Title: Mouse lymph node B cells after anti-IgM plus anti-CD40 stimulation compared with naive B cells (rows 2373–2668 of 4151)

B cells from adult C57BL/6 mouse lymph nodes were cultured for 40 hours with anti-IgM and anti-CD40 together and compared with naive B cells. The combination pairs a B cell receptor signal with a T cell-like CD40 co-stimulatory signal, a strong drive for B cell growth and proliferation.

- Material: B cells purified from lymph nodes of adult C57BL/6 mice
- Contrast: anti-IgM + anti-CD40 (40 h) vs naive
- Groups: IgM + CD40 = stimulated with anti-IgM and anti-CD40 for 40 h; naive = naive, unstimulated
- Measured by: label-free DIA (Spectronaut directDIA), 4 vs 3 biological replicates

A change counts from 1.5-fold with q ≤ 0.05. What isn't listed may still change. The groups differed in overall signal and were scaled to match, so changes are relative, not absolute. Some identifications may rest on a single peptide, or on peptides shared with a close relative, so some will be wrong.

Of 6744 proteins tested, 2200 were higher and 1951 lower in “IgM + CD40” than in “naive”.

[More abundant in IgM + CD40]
gene	protein	fold_change	same_direction_in	q
Eef1a2	Elongation factor 1-alpha 2	2.5-fold	4/4	2e-07
Rps15a	Small ribosomal subunit protein uS8	2.5-fold	4/4	6e-07
Aurkaip1	Small ribosomal subunit protein mS38	2.5-fold	3/3	0.0007
Ppp4r3b	Serine/threonine-protein phosphatase 4 regulatory subunit 3B	2.5-fold	4/4	9e-06
Ncf1	Neutrophil cytosol factor 1	2.5-fold	4/4	1e-06
Med22	Mediator of RNA polymerase II transcription subunit 22	2.5-fold	4/4	9e-05
Trip10	Cdc42-interacting protein 4	2.5-fold	4/4	0.0002
Il2rg	Cytokine receptor common subunit gamma	2.5-fold	4/4	7e-05
Bcor	BCL-6 corepressor	2.5-fold	4/4	2e-05
Cop1	E3 ubiquitin-protein ligase COP1	2.5-fold	4/4	0.03
Rpl24	Large ribosomal subunit protein eL24	2.5-fold	4/4	4e-07
Trpc4ap	Short transient receptor potential channel 4-associated protein	2.5-fold	4/4	0.002
Rpl9	Large ribosomal subunit protein uL6	2.5-fold	4/4	2e-05
R3hcc1	R3H and coiled-coil domain-containing protein 1	2.5-fold	4/4	0.0003
Pno1	RNA-binding protein PNO1	2.5-fold	4/4	1e-06
Dhodh	Dihydroorotate dehydrogenase (quinone), mitochondrial	2.5-fold	4/4	2e-05
Clpx	ATP-dependent clpX-like chaperone, mitochondrial	2.5-fold	4/4	9e-05
Ammecr1	Nuclear protein AMMECR1	2.5-fold	4/4	0.001
Ubr5	E3 ubiquitin-protein ligase UBR5	2.5-fold	4/4	1e-06
Hspd1	60 kDa heat shock protein, mitochondrial	2.5-fold	4/4	1e-07
Pdk2	[Pyruvate dehydrogenase (acetyl-transferring)] kinase isozyme 2, mitochondrial	2.5-fold	4/4	0.005
Dynlrb1	Dynein light chain roadblock-type 1	2.5-fold	4/4	0.0002
Clec2i	C-type lectin domain family 2 member I	2.5-fold	4/4	0.0009
Foxk2	Forkhead box protein K2	2.5-fold	4/4	0.0004
Atxn2	Ataxin-2	2.5-fold	4/4	0.0001
Abcd3	ATP-binding cassette sub-family D member 3	2.5-fold	4/4	0.0002
Hspa14	Heat shock 70 kDa protein 14	2.5-fold	4/4	5e-07
Eif3l	Eukaryotic translation initiation factor 3 subunit L	2.5-fold	4/4	1e-07
Utp14a	U3 small nucleolar RNA-associated protein 14 homolog A	2.5-fold	4/4	2e-06
Polr3a	B2DNA-directed RNA polymerase subunit	2.5-fold	4/4	9e-06
Rps12	Small ribosomal subunit protein eS12	2.5-fold	4/4	5e-06
Rps17	Small ribosomal subunit protein eS17	2.4-fold	4/4	2e-05
Hspa1l	Heat shock 70 kDa protein 1-like	2.4-fold	2/2	0.001
Ncln	BOS complex subunit NCLN	2.4-fold	4/4	2e-05
Rpf2	Ribosome production factor 2 homolog	2.4-fold	4/4	1e-05
Dad1	Dolichyl-diphosphooligosaccharide--protein glycosyltransferase subunit DAD1	2.4-fold	4/4	0.002
Erc1	ELKS/Rab6-interacting/CAST family member 1	2.4-fold	4/4	0.002
Med26	Mediator of RNA polymerase II transcription subunit 26	2.4-fold	3/3	0.008
Lag3	Lymphocyte activation gene 3 protein	2.4-fold	4/4	0.0001
Usp16	Ubiquitin carboxyl-terminal hydrolase 16	2.4-fold	4/4	3e-05
Rps3a	Small ribosomal subunit protein eS1	2.4-fold	4/4	1e-06
Rplp0	Large ribosomal subunit protein uL10	2.4-fold	4/4	1e-07
Rpl23	Large ribosomal subunit protein uL14	2.4-fold	4/4	7e-07
Mrpl46	Large ribosomal subunit protein mL46	2.4-fold	4/4	4e-05
Slc25a10	Mitochondrial dicarboxylate carrier	2.4-fold	4/4	2e-05
Lsm1	U6 snRNA-associated Sm-like protein LSm1	2.4-fold	4/4	0.0007
Uri1	Unconventional prefoldin RPB5 interactor	2.4-fold	4/4	0.001
Pals2	Protein PALS2	2.4-fold	4/4	5e-05
Rpl3	Large ribosomal subunit protein uL3	2.4-fold	4/4	4e-07
Usp10	Ubiquitin carboxyl-terminal hydrolase 10	2.4-fold	4/4	1e-06
Ube2k	Ubiquitin-conjugating enzyme E2 K	2.4-fold	4/4	4e-07
Nomo1	BOS complex subunit NOMO1	2.4-fold	4/4	1e-06
Ndufaf2	NADH dehydrogenase [ubiquinone] 1 alpha subcomplex assembly factor 2	2.4-fold	4/4	3e-05
Ahsa2	Activator of 90 kDa heat shock protein ATPase homolog 2	2.4-fold	4/4	0.0005
Zfand5	AN1-type zinc finger protein 5	2.4-fold	4/4	0.0007
Rps5	Small ribosomal subunit protein uS7	2.4-fold	4/4	5e-06
Nme2	Nucleoside diphosphate kinase B	2.4-fold	4/4	8e-07
Aldoa	Fructose-bisphosphate aldolase A	2.4-fold	4/4	5e-07
Rps20	Small ribosomal subunit protein uS10	2.4-fold	4/4	1e-06
Rlf	A2A7Rearranged L-myc fusion sequence	2.4-fold	4/4	0.004
Isca1	Iron-sulfur cluster assembly 1 homolog, mitochondrial	2.4-fold	4/4	4e-05
Mrps18a	Large ribosomal subunit protein mL66	2.4-fold	4/4	3e-05
Ttc39b	Tetratricopeptide repeat protein 39B	2.4-fold	4/4	4e-05
Wdr12	Ribosome biogenesis protein WDR12	2.4-fold	4/4	9e-06
Las1l	Ribosomal biogenesis protein LAS1L	2.4-fold	4/4	3e-06
Mrps18c	Small ribosomal subunit protein bS18m	2.4-fold	4/4	0.001
Ascc2	Activating signal cointegrator 1 complex subunit 2	2.4-fold	4/4	0.001
Rab8b	Ras-related protein Rab-8B	2.4-fold	4/4	8e-07
Wdr4	tRNA (guanine-N(7)-)-methyltransferase non-catalytic subunit WDR4	2.4-fold	4/4	8e-06
Gmps	GMP synthase [glutamine-hydrolyzing]	2.4-fold	4/4	1e-06
Tpt1	Translationally-controlled tumor protein	2.4-fold	4/4	1e-06
Cct7	T-complex protein 1 subunit eta	2.4-fold	4/4	5e-07
Slx9	Ribosome biogenesis protein SLX9 homolog	2.4-fold	4/4	1e-05
Nbn	Nibrin	2.4-fold	4/4	5e-06
Ice2	Little elongation complex subunit 2	2.4-fold	4/4	0.01
Ddx49	Probable ATP-dependent RNA helicase DDX49	2.4-fold	4/4	2e-05
Txndc15	Thioredoxin domain-containing protein 15	2.4-fold	4/4	0.0001
Emc4	ER membrane protein complex subunit 4	2.4-fold	4/4	2e-05
Rps11	Small ribosomal subunit protein uS17	2.4-fold	4/4	1e-07
Mrps30	Large ribosomal subunit protein mL65	2.4-fold	4/4	1e-05
Ciapin1	Anamorsin	2.4-fold	4/4	2e-06
Dcun1d5	DCN1-like protein 5	2.4-fold	4/4	1e-05
Ddx51	ATP-dependent RNA helicase DDX51	2.4-fold	4/4	3e-06
Ddx3x	ATP-dependent RNA helicase DDX3X	2.4-fold	4/4	7e-07
Nop53	Ribosome biogenesis protein NOP53	2.4-fold	4/4	5e-05
Ndc1	Nucleoporin NDC1	2.4-fold	4/4	2e-05
Ormdl2	ORM1-like protein 2	2.4-fold	4/4	5e-05
Uqcc5	Ubiquinol-cytochrome c reductase complex assembly factor 5	2.4-fold	4/4	0.004
Glrx3	Glutaredoxin-3	2.4-fold	4/4	7e-06
H2-K1	H-2 class I histocompatibility antigen, K-B alpha chain	2.4-fold	4/4	7e-06
Os9	Protein OS-9	2.4-fold	4/4	7e-05
Ice1	Little elongation complex subunit 1	2.4-fold	4/4	0.004
Mbp	Myelin basic protein	2.4-fold	4/4	0.01
Yars2	Tyrosine--tRNA ligase, mitochondrial	2.4-fold	4/4	2e-06
Ccndbp1	Cyclin-D1-binding protein 1	2.4-fold	4/4	0.01
Mtrr	Methionine synthase reductase	2.4-fold	4/4	0.003
Eprs1	Bifunctional glutamate/proline--tRNA ligase	2.4-fold	4/4	3e-07
Mrps17	Small ribosomal subunit protein uS17m	2.4-fold	4/4	5e-06
Suz12	Polycomb protein Suz12	2.4-fold	4/4	3e-06
Ccdc43	Coiled-coil domain-containing protein 43	2.4-fold	4/4	0.006
Rps27a	Ubiquitin-ribosomal protein eS31 fusion protein	2.4-fold	4/4	2e-05
Rpl5	Large ribosomal subunit protein uL18	2.4-fold	4/4	2e-07
Ammecr1l	AMMECR1-like protein	2.4-fold	4/4	0.001
Chek2	Serine/threonine-protein kinase Chk2	2.4-fold	4/4	0.0001
Aldh7a1	Alpha-aminoadipic semialdehyde dehydrogenase	2.4-fold	4/4	2e-05
Arid5b	AT-rich interactive domain-containing protein 5B	2.4-fold	3/3	0.009
Rpl30	Large ribosomal subunit protein eL30	2.4-fold	4/4	4e-07
Gde1	Glycerophosphodiester phosphodiesterase 1	2.4-fold	4/4	0.002
Nat10	RNA cytidine acetyltransferase	2.4-fold	4/4	1e-05
Rcl1	RNA 3'-terminal phosphate cyclase-like protein	2.4-fold	4/4	8e-07
Ccr6	C-C chemokine receptor type 6	2.4-fold	4/4	2e-05
Gtpbp6	Putative GTP-binding protein 6	2.4-fold	4/4	0.03
Psmb7	Proteasome subunit beta type-7	2.4-fold	4/4	6e-06
Rexo2	Oligoribonuclease, mitochondrial	2.4-fold	4/4	2e-05
Mrpl58	Large ribosomal subunit protein mL62	2.4-fold	4/4	4e-06
Slc30a1	Proton-coupled zinc antiporter SLC30A1	2.4-fold	4/4	0.005
Pex6	Peroxisomal ATPase PEX6	2.4-fold	4/4	0.0004
Ube2o	(E3-independent) E2 ubiquitin-conjugating enzyme UBE2O	2.4-fold	4/4	2e-06
Ddx24	ATP-dependent RNA helicase DDX24	2.4-fold	4/4	1e-06
Cct2	T-complex protein 1 subunit beta	2.4-fold	4/4	2e-05
Mrpl14	Large ribosomal subunit protein uL14m	2.3-fold	4/4	5e-05
Smyd5	Protein-lysine N-trimethyltransferase SMYD5	2.3-fold	4/4	3e-06
Mix23	Protein MIX23	2.3-fold	4/4	3e-06
Tcp1	T-complex protein 1 subunit alpha	2.3-fold	4/4	4e-07
Hspe1	10 kDa heat shock protein, mitochondrial	2.3-fold	4/4	6e-07
Cenpp	Centromere protein P	2.3-fold	3/3	0.05
Arhgap24	Rho GTPase-activating protein 24	2.3-fold	4/4	0.0001
Eif2s3y	Eukaryotic translation initiation factor 2 subunit 3, Y-linked	2.3-fold	4/4	1e-06
Ddx18	ATP-dependent RNA helicase DDX18	2.3-fold	4/4	4e-07
Naa15	N-alpha-acetyltransferase 15, NatA auxiliary subunit	2.3-fold	4/4	3e-07
Oga	Protein O-GlcNAcase	2.3-fold	4/4	3e-06
Vps13a	Intermembrane lipid transfer protein VPS13A	2.3-fold	4/4	9e-06
Rpap3	RNA polymerase II-associated protein 3	2.3-fold	4/4	8e-07
Enoph1	Enolase-phosphatase E1	2.3-fold	4/4	3e-05
Mcmbp	Mini-chromosome maintenance complex-binding protein	2.3-fold	4/4	4e-07
Rpl37a	Large ribosomal subunit protein eL43	2.3-fold	4/4	6e-06
Atad2	ATPase family AAA domain-containing protein 2	2.3-fold	4/4	3e-05
Thg1l	Probable tRNA(His) guanylyltransferase	2.3-fold	4/4	3e-05
Mrpl23	Large ribosomal subunit protein uL23m	2.3-fold	4/4	9e-06
Mrpl39	Large ribosomal subunit protein mL39	2.3-fold	4/4	8e-07
Dhx30	ATP-dependent RNA helicase DHX30	2.3-fold	4/4	0.04
Ireb2	Iron-responsive element-binding protein 2	2.3-fold	4/4	0.0003
Haus4	HAUS augmin-like complex subunit 4	2.3-fold	4/4	2e-05
Rpl19	Large ribosomal subunit protein eL19	2.3-fold	4/4	0.0001
Snd1	Staphylococcal nuclease domain-containing protein 1	2.3-fold	4/4	2e-07
Mrpl30	Large ribosomal subunit protein uL30m	2.3-fold	4/4	0.0004
Ly75	Lymphocyte antigen 75	2.3-fold	4/4	2e-06
Armc6	Armadillo repeat-containing protein 6	2.3-fold	4/4	0.0002

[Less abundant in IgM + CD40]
gene	name	fold_change	same_direction_in	q
Vps4a	Vacuolar protein sorting-associated protein 4A	2.3-fold	4/4	9e-06
Ist1	IST1 homolog	2.3-fold	4/4	2e-06
Arid4a	AT-rich interactive domain-containing protein 4A	2.3-fold	4/4	3e-05
Pip4k2b	Phosphatidylinositol 5-phosphate 4-kinase type-2 beta	2.3-fold	4/4	9e-07
Lactb	Serine beta-lactamase-like protein LACTB, mitochondrial	2.3-fold	4/4	1e-05
Sp2	Transcription factor Sp2	2.3-fold	4/4	9e-05
Akr1b1	Aldo-keto reductase family 1 member B1	2.3-fold	4/4	3e-07
Setd1b	Histone-lysine N-methyltransferase SETD1B	2.3-fold	4/4	0.009
Ifi203	Interferon-activable protein 203	2.3-fold	4/4	3e-06
Armc10	Armadillo repeat-containing protein 10	2.3-fold	4/4	4e-07
Mapkap1	Target of rapamycin complex 2 subunit MAPKAP1	2.3-fold	4/4	0.0009
Plcb2	1-phosphatidylinositol 4,5-bisphosphate phosphodiesterase beta-2	2.3-fold	4/4	0.0005
Cnn3	Calponin-3	2.3-fold	4/4	4e-07
Gatad1	GATA zinc finger domain-containing protein 1	2.3-fold	4/4	0.0003
Pfn2	Profilin-2	2.3-fold	2/2	0.02
Sod2	Superoxide dismutase [Mn], mitochondrial	2.3-fold	4/4	1e-05
Ccny	Cyclin-Y	2.3-fold	4/4	0.002
Ccdc88c	Protein Daple	2.3-fold	4/4	5e-05
Stk38	Serine/threonine-protein kinase 38	2.3-fold	4/4	1e-05
Tmem254	Transmembrane protein 254	2.3-fold	4/4	0.0002
Tsnax	Translin-associated protein X	2.3-fold	4/4	2e-06
Tlr9	Toll-like receptor 9	2.3-fold	4/4	1e-06
Selenof	Selenoprotein F	2.3-fold	4/4	0.0002
Ndufb4	NADH dehydrogenase [ubiquinone] 1 beta subcomplex subunit 4	2.3-fold	4/4	1e-05
Ptp4a2	Protein tyrosine phosphatase type IVA 2	2.3-fold	4/4	2e-06
Galk2	N-acetylgalactosamine kinase	2.3-fold	4/4	1e-06
Tut7	Terminal uridylyltransferase 7	2.3-fold	4/4	0.0001
Adprm	Manganese-dependent ADP-ribose/CDP-alcohol diphosphatase	2.3-fold	4/4	0.004
Iah1	Isoamyl acetate-hydrolyzing esterase 1 homolog	2.3-fold	4/4	6e-06
Bcas3	BCAS3 microtubule associated cell migration factor	2.3-fold	4/4	4e-05
Numa1	Nuclear mitotic apparatus protein 1	2.3-fold	4/4	2e-07
Spin1	Spindlin-1	2.3-fold	4/4	3e-05
Nrm	Nurim	2.3-fold	4/4	3e-06
Idh1	Isocitrate dehydrogenase [NADP] cytoplasmic	2.3-fold	4/4	7e-07
Borcs5	BLOC-1-related complex subunit 5	2.3-fold	4/4	0.0002
Cdk5	Cyclin-dependent kinase 5	2.3-fold	4/4	0.0002
Dnajc30	DnaJ homolog subfamily C member 30, mitochondrial	2.3-fold	3/3	0.005
Abhd11	sn-1-specific diacylglycerol lipase ABHD11	2.2-fold	4/4	0.0001
Cyria	CYFIP-related Rac1 interactor A	2.2-fold	4/4	0.003
Epn3	Epsin-3	2.2-fold	4/4	0.001
Oard1	ADP-ribose glycohydrolase OARD1	2.2-fold	4/4	4e-06
Cdpf1	Cysteine-rich DPF motif domain-containing protein 1	2.2-fold	2/2	0.009
Spg11	Spatacsin	2.2-fold	4/4	0.001
H3c1	Histone H3.1	2.2-fold	4/4	9e-07
Snx4	Sorting nexin-4	2.2-fold	4/4	2e-05
Tspan31	Tetraspanin-31	2.2-fold	4/4	0.0008
Ndufa11	NADH dehydrogenase [ubiquinone] 1 alpha subcomplex subunit 11	2.2-fold	4/4	0.001
Prkcb	Protein kinase C beta type	2.2-fold	4/4	1e-06
Mbd2	Methyl-CpG-binding domain protein 2	2.2-fold	4/4	6e-06
Slc25a20	Mitochondrial carnitine/acylcarnitine carrier protein	2.2-fold	4/4	4e-05
Isg20l2	Interferon-stimulated 20 kDa exonuclease-like 2	2.2-fold	4/4	2e-06
Znf668	Zinc finger protein 668	2.2-fold	4/4	0.002
Nfatc2	Nuclear factor of activated T-cells, cytoplasmic 2	2.2-fold	4/4	2e-05
Tbpl1	TATA box-binding protein-like 1	2.2-fold	4/4	0.0001
Pcnt	Pericentrin	2.2-fold	4/4	9e-06
Pag1	Phosphoprotein associated with glycosphingolipid-enriched microdomains 1	2.2-fold	4/4	7e-06
Rp2	Protein XRP2	2.2-fold	4/4	2e-05
Mfn2	Mitofusin-2	2.2-fold	4/4	0.002
Gabpb2	GA-binding protein subunit beta-2	2.2-fold	4/4	3e-05
Was	Actin nucleation-promoting factor WAS	2.2-fold	4/4	6e-07
Dpm1	Dolichol-phosphate mannosyltransferase subunit 1	2.2-fold	4/4	4e-06
Lipe	Hormone-sensitive lipase	2.2-fold	4/4	0.008
Slc9a7	Sodium/hydrogen exchanger 7	2.2-fold	4/4	1e-05
Gimap9	GTPase IMAP family member 9	2.2-fold	4/4	2e-06
Tmem123	Porimin	2.2-fold	2/2	0.008
Akr1b10	G5Aldo-keto reductase family 1, member B10 (aldose reductase)	2.2-fold	4/4	0.006
Ostf1	Osteoclast-stimulating factor 1	2.2-fold	4/4	1e-05
Dusp3	Dual specificity protein phosphatase 3	2.2-fold	4/4	0.0003
Gnpda2	Glucosamine-6-phosphate deaminase 2	2.2-fold	4/4	0.0001
Frg1	Protein FRG1	2.2-fold	4/4	4e-07
Washc5	WASH complex subunit 5	2.2-fold	4/4	1e-05
Slc66a3	Solute carrier family 66 member 3	2.2-fold	4/4	0.002
Rufy1	RUN and FYVE domain-containing protein 1	2.2-fold	4/4	1e-06
Ifrd1	Interferon-related developmental regulator 1	2.2-fold	4/4	0.007
Kynu	Kynureninase	2.2-fold	4/4	0.0001
Proser1	Proline and serine-rich protein 1	2.2-fold	4/4	0.003
Gsdmd	Gasdermin-D	2.2-fold	4/4	6e-06
P01750	Ig heavy chain V region 102	2.2-fold	4/4	0.0003
Tor1aip1	Torsin-1A-interacting protein 1	2.2-fold	4/4	6e-07
Zmiz1	Zinc finger MIZ domain-containing protein 1	2.2-fold	4/4	0.0008
Rmdn1	Regulator of microtubule dynamics protein 1	2.2-fold	4/4	0.0003
Aamdc	Mth938 domain-containing protein	2.2-fold	4/4	0.0002
Exog	Nuclease EXOG, mitochondrial	2.2-fold	4/4	4e-05
Tmed8	Protein TMED8	2.2-fold	4/4	0.0003
Pax2	Paired box protein Pax-2	2.2-fold	4/4	9e-06
Pik3r1	Phosphatidylinositol 3-kinase regulatory subunit alpha	2.2-fold	4/4	0.0007
Strip1	Striatin-interacting protein 1	2.2-fold	4/4	9e-06
Arhgap17	Rho GTPase-activating protein 17	2.2-fold	4/4	1e-06
Carmil2	Capping protein, Arp2/3 and myosin-I linker protein 2	2.2-fold	4/4	0.0002
Ttc14	Tetratricopeptide repeat protein 14	2.2-fold	3/3	0.002
Elk4	ETS domain-containing protein Elk-4	2.2-fold	3/3	0.001
Isoc1	Isochorismatase domain-containing protein 1	2.2-fold	4/4	3e-06
Tmpo	Lamina-associated polypeptide 2, isoforms beta/delta/epsilon/gamma	2.2-fold	4/4	7e-07
P01630	Ig kappa chain V-II region 7S34.1	2.2-fold	4/4	0.0005
Vps11	Vacuolar protein sorting-associated protein 11 homolog	2.2-fold	4/4	2e-05
Cep68	Centrosomal protein of 68 kDa	2.2-fold	3/3	0.006
Itga4	Integrin alpha-4	2.2-fold	4/4	9e-06
Ddx55	ATP-dependent RNA helicase DDX55	2.2-fold	4/4	8e-05
Ndufa1	NADH dehydrogenase [ubiquinone] 1 alpha subcomplex subunit 1	2.2-fold	4/4	0.0003
Cbx3	Chromobox protein homolog 3	2.1-fold	4/4	8e-07
Camk2d	Calcium/calmodulin-dependent protein kinase type II subunit delta	2.1-fold	4/4	6e-06
Avl9	Late secretory pathway protein AVL9 homolog	2.1-fold	4/4	8e-05
Zfand1	AN1-type zinc finger protein 1	2.1-fold	4/4	0.0006
Foxo3	Forkhead box protein O3	2.1-fold	3/3	0.01
Wdr7	WD repeat-containing protein 7	2.1-fold	4/4	8e-05
Des	Desmin	2.1-fold	4/4	0.01
Arpc5l	Actin-related protein 2/3 complex subunit 5-like protein	2.1-fold	4/4	0.0001
Shoc2	Leucine-rich repeat protein SHOC-2	2.1-fold	4/4	0.0003
Phospho2	Pyridoxal phosphate phosphatase PHOSPHO2	2.1-fold	3/3	0.002
Meak7	MTOR-associated protein MEAK7	2.1-fold	4/4	0.004
Cdk13	Cyclin-dependent kinase 13	2.1-fold	4/4	7e-06
Stk4	Serine/threonine-protein kinase 4	2.1-fold	4/4	6e-07
Stx16	Syntaxin-16	2.1-fold	4/4	0.006
Eml4	Echinoderm microtubule-associated protein-like 4	2.1-fold	4/4	3e-07
Vps39	Vam6/Vps39-like protein	2.1-fold	4/4	2e-05
F8a1	40-kDa huntingtin-associated protein	2.1-fold	4/4	0.006
P01864	Ig gamma-2A chain C region secreted form	2.1-fold	4/4	3e-05
Tmod3	Tropomodulin-3	2.1-fold	4/4	6e-06
Sting1	Stimulator of interferon genes protein	2.1-fold	4/4	1e-05
Ppp3cc	Serine/threonine-protein phosphatase 2B catalytic subunit gamma isoform	2.1-fold	4/4	0.0008
Tprg1l	Tumor protein p63-regulated gene 1-like protein	2.1-fold	4/4	5e-05
Hcfc1	Host cell factor 1	2.1-fold	4/4	3e-07
Creb1	Cyclic AMP-responsive element-binding protein 1	2.1-fold	4/4	0.0001
Tp53rkb	EKC/KEOPS complex subunit Tp53rkb	2.1-fold	4/4	2e-05
Cyrib	CYFIP-related Rac1 interactor B	2.1-fold	4/4	5e-06
Mapk7	Mitogen-activated protein kinase 7	2.1-fold	2/2	0.007
Asap1	Arf-GAP with SH3 domain, ANK repeat and PH domain-containing protein 1	2.1-fold	4/4	2e-05
Ube2i	SUMO-conjugating enzyme UBC9	2.1-fold	4/4	2e-06
Rab32	Ras-related protein Rab-32	2.1-fold	3/3	0.005
Rcsd1	CapZ-interacting protein	2.1-fold	4/4	3e-05
Sdr39u1	Epimerase family protein SDR39U1	2.1-fold	4/4	2e-05
Cisd2	CDGSH iron-sulfur domain-containing protein 2	2.1-fold	4/4	2e-06
Mtmr9	Myotubularin-related protein 9	2.1-fold	4/4	0.0004
Hadha	Trifunctional enzyme subunit alpha, mitochondrial	2.1-fold	4/4	5e-06
Taf1	Transcription initiation factor TFIID subunit 1	2.1-fold	4/4	0.0009
Mllt6	MLLT6	2.1-fold	4/4	0.002
Wasf2	Actin-binding protein WASF2	2.1-fold	4/4	2e-06
Vps16	Vacuolar protein sorting-associated protein 16 homolog	2.1-fold	4/4	2e-05
Hps3	BLOC-2 complex member HPS3	2.1-fold	4/4	0.001
Camkk2	Calcium/calmodulin-dependent protein kinase kinase 2	2.1-fold	4/4	0.02
Lpcat1	Lysophosphatidylcholine acyltransferase 1	2.1-fold	4/4	0.0004
Slc15a4	Solute carrier family 15 member 4	2.1-fold	4/4	8e-05
Stk17b	Serine/threonine-protein kinase 17B	2.1-fold	4/4	3e-06
Cmc4	Cx9C motif-containing protein 4	2.1-fold	4/4	0.002
Dnajb2	DnaJ homolog subfamily B member 2	2.1-fold	4/4	0.02
Hsd17b8	(3R)-3-hydroxyacyl-CoA dehydrogenase	2.1-fold	4/4	4e-05
Map3k2	Mitogen-activated protein kinase kinase kinase 2	2.1-fold	4/4	0.001
Dhx58	ATP-dependent RNA helicase DHX58	2.1-fold	4/4	0.0006